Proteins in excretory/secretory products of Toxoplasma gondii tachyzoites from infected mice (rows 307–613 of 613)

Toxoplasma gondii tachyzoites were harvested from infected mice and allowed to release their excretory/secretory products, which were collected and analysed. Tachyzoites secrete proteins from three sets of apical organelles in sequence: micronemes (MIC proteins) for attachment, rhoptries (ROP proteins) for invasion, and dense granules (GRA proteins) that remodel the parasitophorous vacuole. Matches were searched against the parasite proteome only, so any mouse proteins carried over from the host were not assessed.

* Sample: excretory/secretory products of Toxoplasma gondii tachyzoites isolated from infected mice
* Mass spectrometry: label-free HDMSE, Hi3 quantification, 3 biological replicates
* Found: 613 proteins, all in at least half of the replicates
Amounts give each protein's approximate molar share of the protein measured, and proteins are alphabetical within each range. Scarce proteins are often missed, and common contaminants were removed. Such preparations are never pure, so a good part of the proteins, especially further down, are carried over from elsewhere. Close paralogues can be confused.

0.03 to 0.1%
Transmembrane protein (TGGT1_201180A); WD domain, G-beta repeat-containing protein (TGGT1_201700); Small-subunit processome Utp12 domain-containing protein (TGGT1_203370); 40S ribosomal protein S12 (TGGT1_205340); T-complex protein 1 subunit gamma (TGGT1_205440); Calcium-dependent protein kinase 1 (TGGT1_206590); Pyridine nucleotide-disulfide oxidoreductase domain-containing protein (TGGT1_207620); Phosphatidylethanolamine-binding protein (TGGT1_207930); Protease inhibitor PI2 (TGGT1_208450); Nicotinate phosphoribosyltransferase (TGGT1_208530); V-type proton ATPase subunit H (TGGT1_208590); Uncharacterized protein (TGGT1_208830); Ribosomal protein RPS28 (TGGT1_209290); Uncharacterized protein (TGGT1_211460); Peptidase M16 inactive domain-containing protein (TGGT1_214490); Uncharacterized protein (TGGT1_214575); Uncharacterized protein (TGGT1_215430); Bacterial alpha-2-macroglobulin MG10 domain-containing protein (TGGT1_215910); Transmembrane protein (TGGT1_217530); Uncharacterized protein (TGGT1_217680); Histone arginine methyltransferase PRMT1 (TGGT1_219520); Uncharacterized protein (TGGT1_221470); FACT complex subunit (TGGT1_221670); Stress responsive a/b barrel domain-containing protein (TGGT1_222850); tRNA binding domain-containing protein (TGGT1_223140); Splicing factor 3B subunit 4 (TGGT1_224580); Immune mapped protein 2 N-terminal domain-containing protein (TGGT1_225940).
Ser/Thr phosphatase family protein (TGGT1_226072); Transmembrane protein (TGGT1_226380); Reticulon-like protein (TGGT1_226430); Histone family DNA-binding protein (TGGT1_227970); Putative splicing factor 3A subunit 2 (TGGT1_228000); Ribosomal protein L15 (TGGT1_228470); P21-carboxy-terminal region-binding protein (TGGT1_228490); CRAL/TRIO domain-containing protein (TGGT1_228760); HEAT repeat-containing protein (TGGT1_229180); Putative small nuclear ribonucleoprotein polypeptide A (TGGT1_229210); Peptidyl-prolyl cis-trans isomerase (TGGT1_230520); Alveolin domain containing intermediate filament IMC1 (TGGT1_231640); Uncharacterized protein (TGGT1_232130); Ribosomal protein RPL30 (TGGT1_232230); PDI family protein (TGGT1_232410); Hsp70 interacting protein HIP (TGGT1_232660); TGGT1_233110; RNA helicase (TGGT1_233520); Sedoheptulose-1,7-bisphosphatase (TGGT1_235700); protein-synthesizing GTPase (TGGT1_235970); Putative peptidase M16 family potein (TGGT1_236210); Nuclease and tudor domain-containing protein (TGGT1_238050); Uncharacterized protein (TGGT1_239010); 40S ribosomal protein S7 (TGGT1_239100); alanine--glyoxylate transaminase (TGGT1_239530); non-specific serine/threonine protein kinase (TGGT1_240090); Putative chaperonin cpn60 (TGGT1_240600).
Putative Hit family protein involved in cell-cycle regulation (TGGT1_243580); Breast carcinoma amplified sequence protein 2 (TGGT1_243620); Uncharacterized protein (TGGT1_244250); Uncharacterized protein (TGGT1_244690); Transmembrane protein (TGGT1_247440); GTPase RAB7 (TGGT1_248880); Prenylcysteine lyase domain-containing protein (TGGT1_248990); Proteasome subunit alpha type (TGGT1_249590); ADP/ATP translocase (TGGT1_249900); SAC3/GANP family protein (TGGT1_250830); Putative subunit of proteaseome activator complex (TGGT1_251760); non-specific serine/threonine protein kinase (TGGT1_252360); START-2 domain protein (TGGT1_252430); valine--tRNA ligase (TGGT1_253290); asparagine synthase (glutamine-hydrolyzing) (TGGT1_253430); CRAL/TRIO domain-containing protein (TGGT1_254390); Transmembrane protein (TGGT1_254470); Uncharacterized protein (TGGT1_254570); Proteasome subunit beta (TGGT1_254900); Calmodulin (TGGT1_257680); Rhoptry neck protein RON1 (TGGT1_258360); Putative DnaJ protein (TGGT1_258390); Rhoptry protein ROP17 (TGGT1_258580); Uncharacterized protein (TGGT1_260520); Putative 26s proteasome subunit p55 (TGGT1_261210); FACT complex subunit SSRP1 (TGGT1_261460); Rhoptry kinase family protein ROP39 (TGGT1_262050).
Lipase (TGGT1_262400); non-specific serine/threonine protein kinase (TGGT1_262730); Trypsin domain-containing protein (TGGT1_262920); non-specific serine/threonine protein kinase (TGGT1_263070); Adenylosuccinate lyase (TGGT1_263190); Uncharacterized protein (TGGT1_263850); Putative cell-cycle-associated protein kinase GSK (TGGT1_265330); Phosphotransferase (TGGT1_265450); Small ribosomal subunit protein uS2 (TGGT1_266060); Uncharacterized protein (TGGT1_266080); Ubiquitin-like domain-containing protein (TGGT1_266970); Fumarate hydratase (TGGT1_267330); Ribosomal protein RPL32 (TGGT1_267400); BING4CT (NUC141) domain-containing protein (TGGT1_268640); Citrate synthase (TGGT1_268890); Glyceraldehyde-3-phosphate dehydrogenase GAPDH2 (TGGT1_269190); Ribosomal protein RPS13 (TGGT1_270380); Chaperonin GroS protein (TGGT1_273960); Putative ClpB (TGGT1_275690); ADP ribosylation factor ARF1 (TGGT1_276140); GDA1/CD39 (Nucleoside phosphatase) family protein (TGGT1_277720); Putative proteasome subunit alpha type 1 (TGGT1_278050); Myosin F (TGGT1_278870); Putative phosphate carrier (TGGT1_278990); Uncharacterized protein (TGGT1_279380); Putative proliferation-associated protein 2G4 (TGGT1_279390); Enhancer of rudimentary homolog (TGGT1_280750).
Elongation factor 2 family protein (TGGT1_286080); Prolyl endopeptidase (TGGT1_286120); Redoxin domain-containing protein (TGGT1_286630); Ribosomal protein RPL10 (TGGT1_288720); Putative proteasome subunit beta type 1 (TGGT1_290005); E1 ubiquitin-activating enzyme (TGGT1_290290); Succinate--CoA ligase [ADP-forming] subunit alpha, mitochondrial (TGGT1_290600); Transmembrane protein (TGGT1_290700); PCI domain-containing protein (TGGT1_292220); Putative heat shock protein 75 (TGGT1_292920); Endonuclease/exonuclease/phosphatase family protein (TGGT1_293190); Putative ran binding family protein 1 (TGGT1_293340); Immune mapped protein 2 N-terminal domain-containing protein (TGGT1_293470); Sporozoite protein with an altered thrombospondin repeat SPATR (TGGT1_293900); Alpha-carbonic anhydrase domain-containing protein (TGGT1_297070); Chromatin target of PRMT1 protein C-terminal domain-containing protein (TGGT1_297430); Putative myosin light chain 2 (TGGT1_297470); T-complex protein 1 subunit eta (TGGT1_297500); Ribosomal protein RPL18 (TGGT1_300000); non-specific serine/threonine protein kinase (TGGT1_301440); Ubiquitin-conjugating enzyme subfamily protein (TGGT1_304770); Serine/threonine specific protein phosphatase (TGGT1_304955); Putative pre-mRNA branch site protein p14 (TGGT1_305010); Histone H2B (TGGT1_305160); 6-phosphogluconate dehydrogenase, decarboxylating (TGGT1_307850); Transcription elongation factor SPT6 (TGGT1_308890); Transmembrane protein (TGGT1_308970).
Ribosomal protein RPL11 (TGGT1_309820); Rhoptry neck protein RON1 (TGGT1_310010); Putative methyltransferase (TGGT1_310070); AMP-binding enzyme domain-containing protein (TGGT1_310080); Alpha-1,4 glucan phosphorylase (TGGT1_310670); Serine/threonine-protein phosphatase (TGGT1_310700); Transmembrane protein (TGGT1_311230); rRNA 2'-O-methyltransferase fibrillarin (TGGT1_311430); Rhoptry protein ROP13 (TGGT1_312270); uracil phosphoribosyltransferase (TGGT1_312480); Ribosomal protein RPL6 (TGGT1_313390); Proteasome 26S regulatory subunit (TGGT1_313410); Transmembrane protein (TGGT1_313640); Proteasome beta subunit (TGGT1_314090); Uncharacterized protein (TGGT1_315610); MSP (Major sperm protein) domain-containing protein (TGGT1_318160); Helicase associated domain (Ha2) protein (TGGT1_318440); N-acyl-phosphatidylethanolamine-hydrolyzing phospholipase D family protein (TGGT1_320490); Cold-shock DNA-binding domain-containing protein (TGGT1_320600); CS domain-containing protein (TGGT1_321520); Protein kinase domain-containing protein (TGGT1_321650); Putative transmembrane protein (TGGT1_363940).

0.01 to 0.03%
Sin3-associated polypeptide SAP18 (TGGT1_201400); Inositol polyphosphate-related phosphatase domain-containing protein (TGGT1_202200); Rab GDP dissociation inhibitor (TGGT1_202380); Putative peptidase M16, alpha subunit (TGGT1_202680); Uncharacterized protein (TGGT1_202760); Rhoptry kinase family protein ROP25 (TGGT1_202780); Putative Elicitor-responsive protein (TGGT1_202830); Kelch repeat-containing protein (TGGT1_203810); Rhoptry protein ROP12 (TGGT1_203990); Nuclear factor NF4 (TGGT1_205580); Ribonucleoside-diphosphate reductase small subunit (TGGT1_207060); Ribosomal protein RPS4 (TGGT1_207440); MORN repeat-containing protein (TGGT1_207830); Putative myosin heavy chain (TGGT1_208370); Uncharacterized protein (TGGT1_209600); Small nuclear ribonucleoprotein (TGGT1_209690).
Ribosomal protein RPS19 (TGGT1_212290); Ribosomal protein RPS15 (TGGT1_213350); Regulator of chromosome condensation RCC1 (TGGT1_213900); Obg-like ATPase 1 (TGGT1_214350); Putative small GTP binding protein rab1a (TGGT1_214770); HEAT repeat-containing protein (TGGT1_216590); Putative ATP-binding cassette sub-family E member 1 (TGGT1_216790); Coronin (TGGT1_216970); 3-oxoacyl-[acyl-carrier-protein] reductase (TGGT1_217740); EF-1 guanine nucleotide exchange domain-containing protein (TGGT1_219140); dihydrolipoyllysine-residue succinyltransferase (TGGT1_219550); RuvB-like helicase (TGGT1_219590); ribose-phosphate diphosphokinase (TGGT1_220100); Tubulin beta chain (TGGT1_221620); Putative splicesome-associated protein (TGGT1_221950); E3 UFM1-protein ligase 1-like N-terminal domain-containing protein (TGGT1_222360).
Eukaryotic translation initiation factor 3 subunit B (TGGT1_222860); Ubiquitin interaction motif family protein (TGGT1_223960); Polyadenylate-binding protein (TGGT1_224850); protein-disulfide reductase (TGGT1_225060); Putative ATP synthase (TGGT1_226000); RNA helicase (TGGT1_226250); Peptidase family M3 protein (TGGT1_226420); Histone deacetylase (TGGT1_227290); Putative eukaryotic initiation factor-3, subunit 5 (TGGT1_228190); MIR domain-containing protein (TGGT1_228630); Rhoptry neck protein RON4 (TGGT1_229010); Putative calcium binding protein (TGGT1_229480); Uncharacterized protein (TGGT1_230940); HEAT repeat-containing protein (TGGT1_231600); Histidine acid phosphatase superfamily protein (TGGT1_232270); Phospholipase, patatin family protein (TGGT1_232600).
RNA-binding protein 8A family protein (TGGT1_233230); DNA topoisomerase I (TGGT1_234360); Pyrroline-5-carboxylate reductase (TGGT1_236070); RNA helicase (TGGT1_236650); Casein kinase I (TGGT1_240640); Putative coatomer protein complex, subunit alpha (TGGT1_240650); Myosin H (TGGT1_243250); Putative long-chain fatty acid CoA ligase (TGGT1_243800); Uncharacterized protein (TGGT1_247530); AMP-binding enzyme domain-containing protein (TGGT1_247760); Putative ubiquitin (TGGT1_248460); Aspartate aminotransferase (TGGT1_248600); Putative exportin 1 (TGGT1_249530); MIF4G-like type 2 domain-containing protein (TGGT1_249610); NAD(P)H-hydrate epimerase (TGGT1_249650); adenosine kinase (TGGT1_250880).
Immune mapped protein 2 N-terminal domain-containing protein (TGGT1_253820); Putative heat shock protein 101 (TGGT1_257990); Putative vacuolar ATP synthase subunit d (TGGT1_259010); orotate phosphoribosyltransferase (TGGT1_259660); Protein kinase (TGGT1_259710); Uncharacterized protein (TGGT1_259880); IMC sub-compartment protein ISP1 (TGGT1_260820); ARM repeats containing protein (TGGT1_261440); 60S ribosomal protein L7a (TGGT1_261570); Eukaryotic translation initiation factor 3 subunit K (TGGT1_262040); 60S ribosomal protein L18a (TGGT1_262670); Proteasome/cyclosome repeat-containing protein (TGGT1_263060); Bromodomain-containing protein (TGGT1_263580); Putative arabinogalactan protein (TGGT1_265020); Putative heat shock protein 40 (TGGT1_265310); Coatomer subunit beta (TGGT1_266990).
Putative peptidyl-prolyl cis-trans isomerase E (TGGT1_268750); Mov34/MPN/PAD-1 family protein (TGGT1_269250); lipoate--protein ligase (TGGT1_271820); T-complex protein 1 subunit delta (TGGT1_272910); Lengsin (TGGT1_273490); Eukaryotic translation initiation factor 3 subunit E (TGGT1_273520); SWI2/SNF2 ISWI-like (AT hook) (TGGT1_273870); Putative transport protein Sec24 (TGGT1_277000); Selenide, water dikinase (TGGT1_280560); CRAL/TRIO domain protein (TGGT1_282170); Heat shock protein HSP28 (TGGT1_286720); methionine--tRNA ligase (TGGT1_289300); Dipeptidyl peptidase 1 (TGGT1_289620); Ras-related protein Rab11 (TGGT1_289680); Thioredoxin family Trp26 protein (TGGT1_290260); Phosphatidylethanolamine-binding protein (TGGT1_290300).
CS domain-containing protein (TGGT1_290730); Aspartate carbamoyltransferase (TGGT1_291640); Membrane occupation and recognition nexus protein MORN2 (TGGT1_292120); Ribosomal protein RPL13A (TGGT1_292130); RNA recognition motif-containing protein (TGGT1_294710); Putative elongation factor 1-alpha (EF-1-ALPHA) (TGGT1_294800B); Transmembrane protein (TGGT1_294980); aspartyl aminopeptidase (TGGT1_297970); pyruvate kinase (TGGT1_299070); Rhoptry neck protein RON2 (TGGT1_300100); Corepressor complex CRC230 (TGGT1_305340); Phospholipase (TGGT1_306330); dTMP kinase (TGGT1_306970); Splicing factor U2AF protein (TGGT1_308920); Ribosomal protein RPL4 (TGGT1_309120); Transducin beta-like protein TBL1 (TGGT1_309140).
Nmda receptor glutamate-binding chain (TGGT1_309560); RNA recognition motif-containing protein (TGGT1_309800); AMP-binding enzyme domain-containing protein (TGGT1_310150); Putative DnaJ family chaperone (TGGT1_311240); cGMP-dependent protein kinase (TGGT1_311360); Apical cap protein 1 (TGGT1_311480); WD domain, G-beta repeat-containing protein (TGGT1_312260); ATP-dependent RNA helicase (TGGT1_312990); MORN repeat-containing protein (TGGT1_313290); Transmembrane protein (TGGT1_313440); Uncharacterized protein (TGGT1_314260); Putative myosin regulatory light chain (TGGT1_315780); Glucosephosphate-mutase GPM2 (TGGT1_318580); TGGT1_318700; Splicing factor U2AF family SnRNP auxilary factor large subunit, RRM domain-containing protein (TGGT1_319850); Ribosomal protein RPL5 (TGGT1_320050).
Cathepsin CPL (TGGT1_321530); Dynamin-related protein DRPB (TGGT1_321620); Proteasome/cyclosome repeat protein (TGGT1_361650); Rhoptry protein ROP5 (TGGT1_411430).

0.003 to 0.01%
RNA recognition motif-containing protein (TGGT1_202770); Peptidase M20D, amidohydrolase (TGGT1_213520); ubiquitinyl hydrolase 1 (TGGT1_213870); Rhoptry protein ROP8 (TGGT1_215775); Proteasome subunit alpha type (TGGT1_216450); T-complex protein 1 subunit alpha (TGGT1_229990); protein disulfide-isomerase (TGGT1_238040A); DNA-directed RNA polymerase II RPB3 (TGGT1_238190); Ser/Thr phosphatase family protein (TGGT1_238230); CCT-beta (TGGT1_243710); DNA sliding clamp PCNA (TGGT1_247460); RNA polymerase II associated Paf1 complex component PAF1 (TGGT1_249680); Uncharacterized protein (TGGT1_258458); Uncharacterized protein (TGGT1_268835); WD40 repeat-containing protein SMU1 (TGGT1_290850); 26S proteasome regulatory subunit, S6a family AAA ATpase (TGGT1_300310); Serine aminopeptidase S33 domain-containing protein (TGGT1_305260); Rab18/RabC-family small GTPase (TGGT1_313190).